Rattus norvegicus Dynamin-3 (Dnm3) [Q08877]

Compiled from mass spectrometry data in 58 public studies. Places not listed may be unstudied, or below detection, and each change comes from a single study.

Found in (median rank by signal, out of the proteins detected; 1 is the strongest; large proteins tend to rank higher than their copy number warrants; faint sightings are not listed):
- medial prefrontal cortex	no. 400 of 4500 (1 study)
- cerebellum molecular layer	no. 450 of 5100 (1 study)
- cerebellar white matter	no. 460 of 4900 (1 study)
- trigeminal ganglion	no. 540 of 4800 (1 study)
- spinal cord	no. 610 of 5500 (4 studies, 480 to 810)
- frontal cortex	no. 640 of 5800 (2 studies, 590 to 690)
- hippocampus	no. 570 of 4400 (9 studies, middle half 560 to 700)
- oligodendrocyte precursor cells	no. 540 of 3400 (1 study)
- brain	no. 520 of 3000 (8 studies, middle half 480 to 630)
- neocortex	no. 580 of 3300 (1 study)
- lateral septum	no. 640 of 3800 (1 study)
- medial amygdala	no. 730 of 4500 (1 study)
- INS-1E cells	no. 1100 of 10000 (1 study)
- submandibular gland	no. 780 of 4700 (1 study)
- NR8383 cells	no. 970 of 6000 (1 study)
- neurointermediate lobe of pituitary	no. 1100 of 7400 (2 studies, 590 to 1600)
- spermatids	no. 890 of 4200 (1 study)
- spermatocytes	no. 1000 of 4300 (1 study)
- cortical neurons	no. 930 of 3300 (2 studies, 760 to 1100)
- visual cortex	no. 740 of 1900 (1 study)
- lung	no. 1200 of 5100 (3 studies, 730 to 2500)
- spinal dorsal horn	no. 750 of 1700 (1 study)
- testis	no. 1000 of 3000 (4 studies, 790 to 1900)
- kidney	no. 1300 of 5100 (5 studies, 1200 to 4700)
- nucleus accumbens	no. 1500 of 5900 (2 studies, 680 to 2300)
- Sertoli cells	no. 1300 of 4400 (1 study)
- cultured neuronal cells	no. 1600 of 6300 (1 study)
- spleen	no. 1100 of 2600 (1 study)
- cerebral cortex	no. 1300 of 3900 (1 study)
- liver	no. 1500 of 3300 (3 studies, 440 to 4600)
- PC12 cells	no. 1500 of 2900 (2 studies, 1000 to 1900)
- skeletal muscle	no. 1600 of 3400 (1 study)
- bone marrow mesenchymal stromal cells	no. 2700 of 7300 (1 study)
- atrial cardiomyocytes	no. 2300 of 4400 (1 study)
- right atrium	no. 2600 of 5700 (1 study)
- heart	no. 3100 of 5400 (2 studies, 1900 to 4300)
- left atrium	no. 3300 of 5600 (1 study)
- right ventricle	no. 3300 of 5300 (1 study)
- left ventricle	no. 3300 of 5400 (1 study)
- primitive heart tube	no. 4100 of 7100 (1 study)
- heart primordium	no. 4400 of 7200 (1 study)

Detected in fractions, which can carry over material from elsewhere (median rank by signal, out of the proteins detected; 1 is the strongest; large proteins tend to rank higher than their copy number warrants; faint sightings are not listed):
- brain, synaptic vesicles	no. 200 of 2300 (2 studies, 110 to 290)
- INS-1E cells, cytoplasm	no. 550 of 6800 (1 study)
- frontal cortex, synaptosomes	no. 720 of 6700 (1 study)
- prefrontal cortex, synaptosomes	no. 420 of 1800 (1 study)
- striatum, membranes	no. 590 of 2400 (1 study)
- cultured neurons, membranes	no. 660 of 2300 (1 study)
- hippocampus, synaptoneurosomes	no. 990 of 3800 (1 study)

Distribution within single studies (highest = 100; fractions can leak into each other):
- brain 100, testis 31, kidney 19, spleen 18, down to heart 7
- lung 100, testis 96, kidney 61, skeletal muscle 32
- fractions of INS-1E cells: cytoplasm 100, whole 33, membranes 7, nucleus 7

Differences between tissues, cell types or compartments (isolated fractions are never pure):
- Rattus norvegicus; brain vs liver: quantified only in brain (n=3)
- Rattus norvegicus INS-1E cells; cytoplasm vs total lysate: 2.3× higher (n=3)
- Rattus norvegicus INS-1E cells; membrane fraction vs total lysate: 5.4× lower (n=3)
- Rattus norvegicus INS-1E cells; nucleus vs total lysate: 5.2× lower (n=3)
- Rattus norvegicus; liver vs brain: 9.7× lower (n=8, technical repeats)
- Rattus norvegicus; lung vs kidney: 1.5× higher (n=4)
- Rattus norvegicus; leg muscle vs kidney: 1.7× lower (n=4)
- Rattus norvegicus; testis vs liver, both fresh frozen: quantified only in testis frozen (n=4)
- Rattus norvegicus; testis vs kidney: 1.6× higher (n=4)